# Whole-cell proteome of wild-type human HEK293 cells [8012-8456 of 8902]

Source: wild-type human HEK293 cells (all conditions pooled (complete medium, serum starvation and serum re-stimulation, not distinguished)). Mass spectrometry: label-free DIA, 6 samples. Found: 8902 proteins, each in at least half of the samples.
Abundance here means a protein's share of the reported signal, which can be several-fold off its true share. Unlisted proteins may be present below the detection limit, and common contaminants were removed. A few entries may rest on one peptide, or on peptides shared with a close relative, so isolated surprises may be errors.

TGM2 (Protein-glutamine gamma-glutamyltransferase 2): 4.3 ppm; MAFK (Transcription factor MafK): 4.3 ppm; WNK2 (Serine/threonine-protein kinase WNK2): 4.3 ppm; CNK3/IPCEF1/CNKSR3 (CNK3/IPCEF1 fusion protein): 4.3 ppm; ATP8B2 (Phospholipid-transporting ATPase ID): 4.3 ppm; RALGPS2 (Ras-specific guanine nucleotide-releasing factor RalGPS2): 4.3 ppm; DNLZ (DNL-type zinc finger protein): 4.3 ppm; PEX11A (Peroxisomal membrane protein 11A): 4.3 ppm; GNG11 (Guanine nucleotide-binding protein G(I)/G(S)/G(O) subunit gamma-11): 4.3 ppm; PHLDB2 (Pleckstrin homology-like domain family B member 2): 4.3 ppm; MAML1 (Mastermind-like protein 1): 4.3 ppm; MCUB (Calcium uniporter regulatory subunit MCUb, mitochondrial): 4.3 ppm; ARHGAP29 (Rho GTPase-activating protein 29): 4.3 ppm; SCAI (Protein SCAI): 4.3 ppm; DMAC2 (Distal membrane-arm assembly complex protein 2): 4.3 ppm; TNRC18 (Trinucleotide repeat-containing gene 18 protein): 4.3 ppm; LARP1B (La-related protein 1B): 4.3 ppm; MYORG (Myogenesis-regulating glycosidase): 4.3 ppm.
PDPN (Podoplanin): 4.3 ppm; SEMA3C (Semaphorin-3C): 4.3 ppm; SLC4A10 (Sodium-driven chloride bicarbonate exchanger): 4.3 ppm; RAB20 (Ras-related protein Rab-20): 4.3 ppm; RNF185 (E3 ubiquitin-protein ligase RNF185): 4.3 ppm; NAXD (ATP-dependent (S)-NAD(P)H-hydrate dehydratase): 4.3 ppm; MYOF (Myoferlin): 4.3 ppm; CFAP97 (Cilia- and flagella-associated protein 97): 4.3 ppm; FBLIM1 (Filamin-binding LIM protein 1): 4.3 ppm; ENTPD6 (Ectonucleoside triphosphate diphosphohydrolase 6): 4.3 ppm; ETNK1 (Ethanolamine kinase 1): 4.3 ppm; RGL2 (Ral guanine nucleotide dissociation stimulator-like 2): 4.3 ppm; HIVEP1 (Zinc finger protein 40): 4.3 ppm; WWC2 (Protein WWC2): 4.2 ppm; SLC36A1 (Proton-coupled amino acid transporter 1): 4.2 ppm; FGD6 (FYVE, RhoGEF and PH domain-containing protein 6): 4.2 ppm; SYNJ2 (Synaptojanin-2): 4.2 ppm; MIER3 (Mesoderm induction early response protein 3): 4.2 ppm.
C1orf159 (Uncharacterized protein C1orf159): 4.2 ppm; METTL26 (Methyltransferase-like 26): 4.2 ppm; TRMT61B (tRNA (adenine(58)-N(1))-methyltransferase, mitochondrial): 4.2 ppm; COLEC12 (Collectin-12): 4.2 ppm; CCDC90B (Coiled-coil domain-containing protein 90B, mitochondrial): 4.2 ppm; HMGXB3 (HMG domain-containing protein 3): 4.2 ppm; GKAP1 (G kinase-anchoring protein 1): 4.2 ppm; PCMTD2 (Protein-L-isoaspartate O-methyltransferase domain-containing protein 2): 4.2 ppm; RND2 (Rho-related GTP-binding protein RhoN): 4.2 ppm; HOXC13 (Homeobox protein Hox-C13): 4.2 ppm; IKZF5 (Zinc finger protein Pegasus): 4.2 ppm; KLHL9 (Kelch-like protein 9): 4.2 ppm; ENPP5 (Ectonucleotide pyrophosphatase/phosphodiesterase family member 5): 4.2 ppm; ETV6 (Transcription factor ETV6): 4.2 ppm; ZNF587 (Zinc finger protein 587): 4.2 ppm; SLC29A3 (Equilibrative nucleoside transporter 3): 4.2 ppm; TSC22D1 (TSC22 domain family protein 1): 4.2 ppm; ABCD4 (Lysosomal cobalamin transporter ABCD4): 4.2 ppm.
ZC2HC1A (Zinc finger C2HC domain-containing protein 1A): 4.2 ppm; PRTG (Protogenin): 4.2 ppm; FOXP4 (Forkhead box protein P4): 4.2 ppm; DOCK9 (Dedicator of cytokinesis protein 9): 4.2 ppm; IFT52 (Intraflagellar transport protein 52 homolog): 4.2 ppm; TIMM17A (Mitochondrial import inner membrane translocase subunit Tim17-A): 4.2 ppm; IAH1 (Isoamyl acetate-hydrolyzing esterase 1 homolog): 4.2 ppm; KIZ (Centrosomal protein kizuna): 4.2 ppm; PRKCQ (Protein kinase C theta type): 4.2 ppm; TSPYL2 (Testis-specific Y-encoded-like protein 2): 4.2 ppm; NRXN3 (Neurexin-3): 4.2 ppm; MITD1 (MIT domain-containing protein 1): 4.1 ppm; KRT7 (Keratin, type II cytoskeletal 7): 4.1 ppm; APPBP2 (Amyloid protein-binding protein 2): 4.1 ppm; SMIM10L1 (Small integral membrane protein 10-like protein 1): 4.1 ppm; GOLGA1 (Golgin subfamily A member 1): 4.1 ppm; CEP162 (Centrosomal protein of 162 kDa): 4.1 ppm; ZNF320/ZNF845 (Zinc finger protein 320): 4.1 ppm.
MAP3K6 (Mitogen-activated protein kinase kinase kinase 6): 4.1 ppm; ABHD14A (Protein ABHD14A): 4.1 ppm; SLC6A11 (Sodium- and chloride-dependent GABA transporter 3): 4.1 ppm; WDR83OS (PAT complex subunit Asterix): 4.1 ppm; SEMA4D (Semaphorin-4D): 4.1 ppm; AOC1 (Diamine oxidase [copper-containing]): 4.1 ppm; RFFL (E3 ubiquitin-protein ligase rififylin): 4.1 ppm; ZNF518A (Zinc finger protein 518A): 4.1 ppm; KITLG (Kit ligand): 4.1 ppm; TMEM178B (Transmembrane protein 178B): 4.1 ppm; POMT1 (Protein O-mannosyl-transferase 1): 4.1 ppm; NPRL3 (GATOR1 complex protein NPRL3): 4.1 ppm; MAFA (Transcription factor MafA): 4.1 ppm; SETMAR (Histone-lysine N-methyltransferase SETMAR): 4.1 ppm; SELENOO (Protein adenylyltransferase SelO, mitochondrial): 4.1 ppm; STK16 (Serine/threonine-protein kinase 16): 4.1 ppm; C1orf21 (Uncharacterized protein C1orf21): 4.1 ppm; SFRP1 (Secreted frizzled-related protein 1): 4.1 ppm.
SLC49A4 (Solute carrier family 49 member 4): 4.1 ppm; EDEM2 (ER degradation-enhancing alpha-mannosidase-like protein 2): 4.1 ppm; GAMT (Guanidinoacetate N-methyltransferase): 4.1 ppm; LRRC8B (Volume-regulated anion channel subunit LRRC8B): 4.1 ppm; STC2 (Stanniocalcin-2): 4.1 ppm; TGIF2 (Homeobox protein TGIF2): 4 ppm; RAD17 (Cell cycle checkpoint protein RAD17): 4 ppm; C3orf80 (Uncharacterized membrane protein C3orf80): 4 ppm; MCM8 (DNA helicase MCM8): 4 ppm; BCDIN3D (RNA 5'-monophosphate methyltransferase): 4 ppm; UNC93B1 (Protein unc-93 homolog B1): 4 ppm; DNAJB5 (DnaJ homolog subfamily B member 5): 4 ppm; BCL9 (B-cell CLL/lymphoma 9 protein): 4 ppm; SUGCT (Succinyl-CoA:glutarate CoA-transferase): 4 ppm; SLF2 (SMC5-SMC6 complex localization factor protein 2): 4 ppm; SLC10A7 (Sodium/bile acid cotransporter 7): 4 ppm; PCDHA7/PCDHA9 (Protocadherin alpha-7): 4 ppm; ZFYVE19 (Abscission/NoCut checkpoint regulator): 4 ppm.
DCDC2 (Doublecortin domain-containing protein 2): 4 ppm; SSH3 (Protein phosphatase Slingshot homolog 3): 4 ppm; PABIR1 (PPP2R1A-PPP2R2A-interacting phosphatase regulator 1): 4 ppm; ARHGEF26 (Rho guanine nucleotide exchange factor 26): 4 ppm; TMCC3 (Transmembrane and coiled-coil domain protein 3): 4 ppm; RAB40C (Ras-related protein Rab-40C): 4 ppm; IFT57 (Intraflagellar transport protein 57 homolog): 4 ppm; CASZ1 (Zinc finger protein castor homolog 1): 4 ppm; MT-ND3 (NADH-ubiquinone oxidoreductase chain 3): 4 ppm; RILPL2 (RILP-like protein 2): 4 ppm; DTL (Denticleless protein homolog): 4 ppm; ACTG1 (Actin, cytoplasmic 2): 4 ppm; ZNF597 (Zinc finger protein 597): 4 ppm; SLC25A26 (Mitochondrial S-adenosylmethionine carrier protein): 4 ppm; PIGM (GPI alpha-1,4-mannosyltransferase I, catalytic subunit): 4 ppm; HLA-DMA (HLA class II histocompatibility antigen, DM alpha chain): 4 ppm; PLEKHO2 (Pleckstrin homology domain-containing family O member 2): 4 ppm; REST (RE1-silencing transcription factor): 4 ppm.
SIMC1 (SUMO-interacting motif-containing protein 1): 3.9 ppm; HEG1 (Protein HEG homolog 1): 3.9 ppm; TSC22D2 (TSC22 domain family protein 2): 3.9 ppm; ZNF764 (Zinc finger protein 764): 3.9 ppm; PROSER1 (Proline and serine-rich protein 1): 3.9 ppm; RAPGEF2 (Rap guanine nucleotide exchange factor 2): 3.9 ppm; XPC (DNA repair protein complementing XP-C cells): 3.9 ppm; CDR2L (Cerebellar degeneration-related protein 2-like): 3.9 ppm; SLC35A1 (CMP-sialic acid transporter): 3.9 ppm; DCLRE1A (DNA cross-link repair 1A protein): 3.9 ppm; POU4F1/POU4F2 (POU domain, class 4, transcription factor 1): 3.9 ppm; ZKSCAN8 (Zinc finger protein with KRAB and SCAN domains 8): 3.9 ppm; GNPTAB (N-acetylglucosamine-1-phosphotransferase subunits alpha/beta): 3.9 ppm; LMOD1 (Leiomodin-1): 3.9 ppm; USP18 (Ubl carboxyl-terminal hydrolase 18): 3.9 ppm; LRR1 (Leucine-rich repeat protein 1): 3.9 ppm; TSPAN5 (Tetraspanin-5): 3.9 ppm; DZIP3 (E3 ubiquitin-protein ligase DZIP3): 3.9 ppm.
CDYL2 (Chromodomain Y-like protein 2): 3.9 ppm; ZNF589 (Zinc finger protein 589): 3.9 ppm; DHODH (Dihydroorotate dehydrogenase (quinone), mitochondrial): 3.9 ppm; PKIG (cAMP-dependent protein kinase inhibitor gamma): 3.9 ppm; MED21 (Mediator of RNA polymerase II transcription subunit 21): 3.9 ppm; CRMP1 (Dihydropyrimidinase-related protein 1): 3.9 ppm; PPP2R3B (Serine/threonine-protein phosphatase 2A regulatory subunit B'' subunit beta): 3.9 ppm; SRCIN1 (SRC kinase signaling inhibitor 1): 3.9 ppm; MRTFB (Myocardin-related transcription factor B): 3.9 ppm; RTTN (Rotatin): 3.9 ppm; CC2D2A (Coiled-coil and C2 domain-containing protein 2A): 3.9 ppm; REV1 (DNA repair protein REV1): 3.9 ppm; SPPL3 (Signal peptide peptidase-like 3): 3.9 ppm; DGAT1 (Diacylglycerol O-acyltransferase 1): 3.9 ppm; ZRANB3 (DNA annealing helicase and endonuclease ZRANB3): 3.9 ppm; ZNF552 (Zinc finger protein 552): 3.9 ppm; CFH (Complement factor H): 3.9 ppm; TMEM222 (Transmembrane protein 222): 3.9 ppm.
ARL4C (ADP-ribosylation factor-like protein 4C): 3.9 ppm; CFAP410 (Cilia- and flagella-associated protein 410): 3.9 ppm; GMIP (GEM-interacting protein): 3.8 ppm; KCTD6 (BTB/POZ domain-containing protein KCTD6): 3.8 ppm; ARHGAP8 (Rho GTPase-activating protein 8): 3.8 ppm; EVL (Ena/VASP-like protein): 3.8 ppm; UPK3BL1/UPK3BL2 (Uroplakin-3b-like protein 1): 3.8 ppm; PIK3C2B (Phosphatidylinositol 4-phosphate 3-kinase C2 domain-containing subunit beta): 3.8 ppm; PRAME (Melanoma antigen preferentially expressed in tumors): 3.8 ppm; YIPF2 (Protein YIPF2): 3.8 ppm; GALNT13 (Polypeptide N-acetylgalactosaminyltransferase 13): 3.8 ppm; ARHGAP19 (Rho GTPase-activating protein 19): 3.8 ppm; MFAP4 (Microfibril-associated glycoprotein 4): 3.8 ppm; TRIM39 (E3 ubiquitin-protein ligase TRIM39): 3.8 ppm; GJC1 (Gap junction gamma-1 protein): 3.8 ppm; JADE3 (Protein Jade-3): 3.8 ppm; FZD5 (Frizzled-5): 3.8 ppm; PEX11G (Peroxisomal membrane protein 11C): 3.8 ppm.
CHSY3 (Chondroitin sulfate synthase 3): 3.8 ppm; PPP1R3F (Protein phosphatase 1 regulatory subunit 3F): 3.8 ppm; CLYBL (Citramalyl-CoA lyase, mitochondrial): 3.8 ppm; ABHD8 (Protein ABHD8): 3.8 ppm; CENATAC (Centrosomal AT-AC splicing factor): 3.8 ppm; FOXO1 (Forkhead box protein O1): 3.8 ppm; ART5 (Ecto-ADP-ribosyltransferase 5): 3.8 ppm; COX10 (Protoheme IX farnesyltransferase, mitochondrial): 3.8 ppm; ARHGAP44 (Rho GTPase-activating protein 44): 3.8 ppm; SSBP4 (Single-stranded DNA-binding protein 4): 3.7 ppm; ATF6 (Cyclic AMP-dependent transcription factor ATF-6 alpha): 3.7 ppm; TAF11 (Transcription initiation factor TFIID subunit 11): 3.7 ppm; PPP1R3D (Protein phosphatase 1 regulatory subunit 3D): 3.7 ppm; FBXL4 (F-box/LRR-repeat protein 4): 3.7 ppm; PHETA1 (Sesquipedalian-1): 3.7 ppm; DOP1B (Protein DOP1B): 3.7 ppm; SAV1 (Protein salvador homolog 1): 3.7 ppm; SMTN (Smoothelin): 3.7 ppm.
SLC39A7 (Zinc transporter SLC39A7): 3.7 ppm; PANK3 (Pantothenate kinase 3): 3.7 ppm; MBNL2 (Muscleblind-like protein 2): 3.7 ppm; EPHA6 (Ephrin type-A receptor 6): 3.7 ppm; CEP78 (Centrosomal protein of 78 kDa): 3.7 ppm; RHBDF2 (Inactive rhomboid protein 2): 3.7 ppm; HERC1 (Probable E3 ubiquitin-protein ligase HERC1): 3.7 ppm; ZNF536 (Zinc finger protein 536): 3.7 ppm; MIB2 (E3 ubiquitin-protein ligase MIB2): 3.7 ppm; MGAT4A (Alpha-1,3-mannosyl-glycoprotein 4-beta-N-acetylglucosaminyltransferase A): 3.7 ppm; WDFY3 (WD repeat and FYVE domain-containing protein 3): 3.7 ppm; ZNF777 (Zinc finger protein 777): 3.7 ppm; DEPDC7 (DEP domain-containing protein 7): 3.7 ppm; RNF6 (E3 ubiquitin-protein ligase RNF6): 3.7 ppm; DCBLD1 (Discoidin, CUB and LCCL domain-containing protein 1): 3.7 ppm; PARD3B (Partitioning defective 3 homolog B): 3.7 ppm; PYGO2 (Pygopus homolog 2): 3.7 ppm; TUBGCP5 (Gamma-tubulin complex component 5): 3.7 ppm.
IFI16 (Gamma-interferon-inducible protein 16): 3.7 ppm; ZNF343 (Zinc finger protein 343): 3.7 ppm; ZNF365 (Protein ZNF365): 3.6 ppm; CPB2 (Carboxypeptidase B2): 3.6 ppm; SS18L1 (Calcium-responsive transactivator): 3.6 ppm; ZNF691 (Zinc finger protein 691): 3.6 ppm; IFI35 (Interferon-induced 35 kDa protein): 3.6 ppm; FBRSL1 (Fibrosin-1-like protein): 3.6 ppm; ZNF518B (Zinc finger protein 518B): 3.6 ppm; CNRIP1 (CB1 cannabinoid receptor-interacting protein 1): 3.6 ppm; FAM107B (Protein FAM107B): 3.6 ppm; FMN2 (Formin-2): 3.6 ppm; ZMAT4 (Zinc finger matrin-type protein 4): 3.6 ppm; ANKRD12 (Ankyrin repeat domain-containing protein 12): 3.6 ppm; GIGYF1 (GRB10-interacting GYF protein 1): 3.6 ppm; GRID1 (Glutamate receptor ionotropic, delta-1): 3.6 ppm; SEMA4B (Semaphorin-4B): 3.6 ppm; SARAF (Store-operated calcium entry-associated regulatory factor): 3.6 ppm.
PLEKHF1 (Pleckstrin homology domain-containing family F member 1): 3.6 ppm; RASA3 (Ras GTPase-activating protein 3): 3.6 ppm; SLC9A9 (Sodium/hydrogen exchanger 9): 3.6 ppm; SMURF1 (E3 ubiquitin-protein ligase SMURF1): 3.6 ppm; CCNE2 (G1/S-specific cyclin-E2): 3.6 ppm; SHROOM1 (Protein Shroom1): 3.6 ppm; MTURN (Maturin): 3.6 ppm; ZNF620 (Zinc finger protein 620): 3.6 ppm; NEK2 (Serine/threonine-protein kinase Nek2): 3.6 ppm; CEBPA (CCAAT/enhancer-binding protein alpha): 3.6 ppm; CRTC3 (CREB-regulated transcription coactivator 3): 3.5 ppm; SLC7A6 (Y+L amino acid transporter 2): 3.5 ppm; TRAIP (E3 ubiquitin-protein ligase TRAIP): 3.5 ppm; PCDH1 (Protocadherin-1): 3.5 ppm; FAM118A (Protein FAM118A): 3.5 ppm; RC3H1 (Roquin-1): 3.5 ppm; FOXI3/FOXI1/FOXI2 (Forkhead box protein I3): 3.5 ppm; SLC16A2 (Monocarboxylate transporter 8): 3.5 ppm.
ID3 (DNA-binding protein inhibitor ID-3): 3.5 ppm; ATG4D (Cysteine protease ATG4D): 3.5 ppm; ZBED3 (Zinc finger BED domain-containing protein 3): 3.5 ppm; HOXB6 (Homeobox protein Hox-B6): 3.5 ppm; PKIB (cAMP-dependent protein kinase inhibitor beta): 3.5 ppm; TBC1D12 (TBC1 domain family member 12): 3.5 ppm; ANTKMT (Adenine nucleotide translocase lysine N-methyltransferase): 3.5 ppm; E2F4 (Transcription factor E2F4): 3.5 ppm; TBC1D22B (TBC1 domain family member 22B): 3.5 ppm; DMWD (Dystrophia myotonica WD repeat-containing protein): 3.5 ppm; FLT4 (Vascular endothelial growth factor receptor 3): 3.5 ppm; GORAB (RAB6-interacting golgin): 3.5 ppm; MFSD8 (Major facilitator superfamily domain-containing protein 8): 3.5 ppm; RFX7 (DNA-binding protein RFX7): 3.5 ppm; DIPK1B (Divergent protein kinase domain 1B): 3.5 ppm; BIN1 (Myc box-dependent-interacting protein 1): 3.5 ppm; MAGEF1 (Melanoma-associated antigen F1): 3.5 ppm; SESTD1 (SEC14 domain and spectrin repeat-containing protein 1): 3.5 ppm.
SEC14L1 (SEC14-like protein 1): 3.5 ppm; MAP3K1 (Mitogen-activated protein kinase kinase kinase 1): 3.5 ppm; RNF19A (E3 ubiquitin-protein ligase RNF19A): 3.5 ppm; ZNF280D (Zinc finger protein 280D): 3.5 ppm; ABCC10 (ATP-binding cassette sub-family C member 10): 3.5 ppm; SLC38A3 (Sodium-coupled neutral amino acid transporter 3): 3.5 ppm; SYBU (Syntabulin): 3.5 ppm; CAMKK1 (Calcium/calmodulin-dependent protein kinase kinase 1): 3.5 ppm; MSANTD7 (Myb/SANT-like DNA-binding domain-containing protein 7): 3.4 ppm; ITGA4 (Integrin alpha-4): 3.4 ppm; BLOC1S5 (Biogenesis of lysosome-related organelles complex 1 subunit 5): 3.4 ppm; LAYN (Layilin): 3.4 ppm; EVA1B (Protein eva-1 homolog B): 3.4 ppm; NCOA2 (Nuclear receptor coactivator 2): 3.4 ppm; CD82 (CD82 antigen): 3.4 ppm; PAN2 (PAN2-PAN3 deadenylation complex catalytic subunit PAN2): 3.4 ppm; PCDHGC4 (Protocadherin gamma-C4): 3.4 ppm; ANKRD16 (Ankyrin repeat domain-containing protein 16): 3.4 ppm.
EAF2 (ELL-associated factor 2): 3.4 ppm; SLC35C2 (Solute carrier family 35 member C2): 3.4 ppm; COMP (Cartilage oligomeric matrix protein): 3.4 ppm; GPLD1 (Phosphatidylinositol-glycan-specific phospholipase D): 3.4 ppm; TSPAN33 (Tetraspanin-33): 3.4 ppm; FAHD2B (Oxaloacetate tautomerase FAHD2B, mitochondrial): 3.4 ppm; APBA2 (Amyloid-beta A4 precursor protein-binding family A member 2): 3.4 ppm; CDS1 (Phosphatidate cytidylyltransferase 1): 3.4 ppm; ST6GALNAC3 (Alpha-N-acetylgalactosaminide alpha-2,6-sialyltransferase 3): 3.4 ppm; STMN3 (Stathmin-3): 3.4 ppm; TAF9B (Transcription initiation factor TFIID subunit 9B): 3.4 ppm; TMEM163 (Transmembrane protein 163): 3.4 ppm; KALRN (Kalirin): 3.4 ppm; ZBTB18 (Zinc finger and BTB domain-containing protein 18): 3.4 ppm; TBC1D22A (TBC1 domain family member 22A): 3.4 ppm; VGLL4 (Transcription cofactor vestigial-like protein 4): 3.4 ppm; CDKL5 (Cyclin-dependent kinase-like 5): 3.4 ppm; SEPSECS (O-phosphoseryl-tRNA(Sec) selenium transferase): 3.4 ppm.
DHRSX (Polyprenol dehydrogenase): 3.4 ppm; PIAS3 (E3 SUMO-protein ligase PIAS3): 3.4 ppm; PPM1D (Protein phosphatase 1D): 3.4 ppm; CXCR4 (C-X-C chemokine receptor type 4): 3.4 ppm; ASXL1 (Polycomb group protein ASXL1): 3.3 ppm; PLEKHM1 (Pleckstrin homology domain-containing family M member 1): 3.3 ppm; ITPRIP (Inositol 1,4,5-trisphosphate receptor-interacting protein): 3.3 ppm; EEF2K (Eukaryotic elongation factor 2 kinase): 3.3 ppm; SH3BP4 (SH3 domain-binding protein 4): 3.3 ppm; PCDHA10 (Protocadherin alpha-10): 3.3 ppm; NEIL2 (Endonuclease 8-like 2): 3.3 ppm; KDM6B (Lysine-specific demethylase 6B): 3.3 ppm; NPNT (Nephronectin): 3.3 ppm; RPL26L1 (Ribosomal protein uL24-like): 3.3 ppm; AGO3 (Protein argonaute-3): 3.3 ppm; TCEANC2 (Transcription elongation factor A N-terminal and central domain-containing protein 2): 3.3 ppm; ZBTB12 (Zinc finger and BTB domain-containing protein 12): 3.3 ppm; MTUS1 (Microtubule-associated tumor suppressor 1): 3.3 ppm.
TGFB1I1 (Transforming growth factor beta-1-induced transcript 1 protein): 3.3 ppm; TATDN2 (3'-5' RNA nuclease TATDN2): 3.3 ppm; CRACR2A (EF-hand calcium-binding domain-containing protein 4B): 3.3 ppm; MACIR (Macrophage immunometabolism regulator): 3.3 ppm; OSBPL7 (Oxysterol-binding protein-related protein 7): 3.3 ppm; GCH1 (GTP cyclohydrolase 1): 3.3 ppm; HELZ2 (3'-5' exoribonuclease HELZ2): 3.3 ppm; DACH2 (Dachshund homolog 2): 3.3 ppm; NOL3 (Nucleolar protein 3): 3.3 ppm; CCDC28B (Coiled-coil domain-containing protein 28B): 3.3 ppm; USP38 (Ubiquitin carboxyl-terminal hydrolase 38): 3.3 ppm; NAA80 (N-alpha-acetyltransferase 80): 3.3 ppm; THUMPD2 (U6 snRNA (guanine-N(2))-methyltransferase THUMPD2): 3.3 ppm; KLHL18 (Kelch-like protein 18): 3.3 ppm; PIGN (GPI ethanolamine phosphate transferase 1): 3.3 ppm; PRKD3 (Serine/threonine-protein kinase D3): 3.3 ppm; IGFBP7 (Insulin-like growth factor-binding protein 7): 3.3 ppm; FBLL1 (RNA 2'-O-methyltransferase FBLL1): 3.3 ppm.
MST1 (Hepatocyte growth factor-like protein): 3.2 ppm; SMPD2 (Sphingomyelin phosphodiesterase 2): 3.2 ppm; TMEM67 (Meckelin): 3.2 ppm; LHFPL6 (LHFPL tetraspan subfamily member 6 protein): 3.2 ppm; N4BP1 (NEDD4-binding protein 1): 3.2 ppm; PPP2R5B (Serine/threonine-protein phosphatase 2A 56 kDa regulatory subunit beta isoform): 3.2 ppm; ZCCHC24 (Zinc finger CCHC domain-containing protein 24): 3.2 ppm; USP40 (Ubiquitin carboxyl-terminal hydrolase 40): 3.2 ppm; ST3GAL5 (Lactosylceramide alpha-2,3-sialyltransferase): 3.2 ppm; NXPE4 (NXPE family member 4): 3.2 ppm; TCF7L2 (Transcription factor 7-like 2): 3.2 ppm; OTUB2 (Ubiquitin thioesterase OTUB2): 3.2 ppm; USP53 (Ubiquitin carboxyl-terminal hydrolase 53): 3.2 ppm; RFXANK (DNA-binding protein RFXANK): 3.2 ppm; AMMECR1L (AMMECR1-like protein): 3.2 ppm; DOCK5 (Dedicator of cytokinesis protein 5): 3.2 ppm; WWC1 (Protein KIBRA): 3.2 ppm; SMAD6 (Mothers against decapentaplegic homolog 6): 3.2 ppm.
DEPDC5 (GATOR1 complex protein DEPDC5): 3.2 ppm; ZBTB9 (Zinc finger and BTB domain-containing protein 9): 3.2 ppm; PARM1 (Prostate androgen-regulated mucin-like protein 1): 3.2 ppm; GGNBP2 (Gametogenetin-binding protein 2): 3.2 ppm; WEE1 (Wee1-like protein kinase): 3.2 ppm; GYG2 (Glycogenin-2): 3.2 ppm; TMEM14C (Transmembrane protein 14C): 3.2 ppm; TSPAN31 (Tetraspanin-31): 3.1 ppm; SBF2 (Myotubularin-related protein 13): 3.1 ppm; GDF2 (Growth/differentiation factor 2): 3.1 ppm; YPEL1/YPEL2 (Protein yippee-like 1): 3.1 ppm; GATA2 (Endothelial transcription factor GATA-2): 3.1 ppm; IFT88 (Intraflagellar transport protein 88 homolog): 3.1 ppm; RTKN2 (Rhotekin-2): 3.1 ppm; IFNAR2 (Interferon alpha/beta receptor 2): 3.1 ppm; DTX3 (Probable E3 ubiquitin-protein ligase DTX3): 3.1 ppm; SLC44A5 (Choline transporter-like protein 5): 3.1 ppm; PITPNM1 (Membrane-associated phosphatidylinositol transfer protein 1): 3.1 ppm.
CNEP1R1 (Nuclear envelope phosphatase-regulatory subunit 1): 3.1 ppm; NLGN1 (Neuroligin-1): 3.1 ppm; SPIN4 (Spindlin-4): 3.1 ppm; DYNLT2B (Dynein light chain Tctex-type protein 2B): 3.1 ppm; WASF3 (Actin-binding protein WASF3): 3.1 ppm; TRMT13 (tRNA:m(4)X modification enzyme TRM13 homolog): 3.1 ppm; ENOX2 (Ecto-NOX disulfide-thiol exchanger 2): 3.1 ppm; TCTN2 (Tectonic-2): 3.1 ppm; ZNF664 (Zinc finger protein 664): 3.1 ppm; MCRIP2 (MAPK regulated corepressor interacting protein 2): 3.1 ppm; S100A9 (Protein S100-A9): 3.1 ppm; MCF2L (Guanine nucleotide exchange factor DBS): 3.1 ppm; PLAT (Tissue-type plasminogen activator): 3.1 ppm; SLC25A33 (Solute carrier family 25 member 33): 3 ppm; CDC37L1 (Hsp90 co-chaperone Cdc37-like 1): 3 ppm; SCML1 (Sex comb on midleg-like protein 1): 3 ppm; CRYL1 (Lambda-crystallin homolog): 3 ppm; TMEM63C (Osmosensitive cation channel TMEM63C): 3 ppm.
FAM114A1 (Protein NOXP20): 3 ppm; SPATA33 (Spermatogenesis-associated protein 33): 3 ppm; TTL (Tubulin--tyrosine ligase): 3 ppm; WNT5A (Protein Wnt-5a): 3 ppm; TBCCD1 (TBCC domain-containing protein 1): 3 ppm; ACVR1C (Activin receptor type-1C): 3 ppm; BICRAL (BRD4-interacting chromatin-remodeling complex-associated protein-like): 3 ppm; NADSYN1 (Glutamine-dependent NAD(+) synthetase): 3 ppm; KLHL20 (Kelch-like protein 20): 3 ppm; PWWP3A (PWWP domain-containing DNA repair factor 3A): 3 ppm; ETV3 (ETS translocation variant 3): 3 ppm; TBX2 (T-box transcription factor TBX2): 3 ppm; ZNF385C (Zinc finger protein 385C): 3 ppm; ATP6V1C2 (V-type proton ATPase subunit C 2): 3 ppm; LIPE (Hormone-sensitive lipase): 3 ppm; NDUFAF6 (NADH dehydrogenase (ubiquinone) complex I, assembly factor 6): 3 ppm; ZNF264/ZNF805 (Zinc finger protein 264): 3 ppm; CRCP (DNA-directed RNA polymerase III subunit RPC9): 3 ppm.
TRIM44 (Tripartite motif-containing protein 44): 3 ppm; SLCO4C1 (Solute carrier organic anion transporter family member 4C1): 3 ppm; FZD3 (Frizzled-3): 3 ppm; GIPC3 (PDZ domain-containing protein GIPC3): 3 ppm; C2CD4C (C2 calcium-dependent domain-containing protein 4C): 3 ppm; MDK (Midkine): 3 ppm; LARP6 (La-related protein 6): 2.9 ppm; PTOV1 (Prostate tumor-overexpressed gene 1 protein): 2.9 ppm; ZNF655 (Zinc finger protein 655): 2.9 ppm; F2RL1 (Proteinase-activated receptor 2): 2.9 ppm; SNX21 (Sorting nexin-21): 2.9 ppm; IFT80 (Intraflagellar transport protein 80 homolog): 2.9 ppm; ID4 (DNA-binding protein inhibitor ID-4): 2.9 ppm; LPA (Apolipoprotein(a)): 2.9 ppm; MTF1 (Metal regulatory transcription factor 1): 2.9 ppm; NACAD (NAC-alpha domain-containing protein 1): 2.9 ppm; TCF12 (Transcription factor 12): 2.9 ppm; GALNT10 (Polypeptide N-acetylgalactosaminyltransferase 10): 2.9 ppm.
RFWD3 (E3 ubiquitin-protein ligase RFWD3): 2.9 ppm; TPST1 (Protein-tyrosine sulfotransferase 1): 2.9 ppm; KANK1 (KN motif and ankyrin repeat domain-containing protein 1): 2.9 ppm; BACH2 (Transcription regulator protein BACH2): 2.9 ppm; TMEM94 (Transmembrane protein 94): 2.9 ppm; CDNF (Cerebral dopamine neurotrophic factor): 2.9 ppm; GAL3ST1 (Galactosylceramide sulfotransferase): 2.9 ppm; DCLRE1B (5' exonuclease Apollo): 2.9 ppm; MADD (MAP kinase-activating death domain protein): 2.9 ppm; PHACTR2 (Phosphatase and actin regulator 2): 2.9 ppm; RNF168 (E3 ubiquitin-protein ligase RNF168): 2.9 ppm; GLI3 (Transcriptional activator GLI3): 2.9 ppm; CDAN1 (Codanin-1): 2.9 ppm.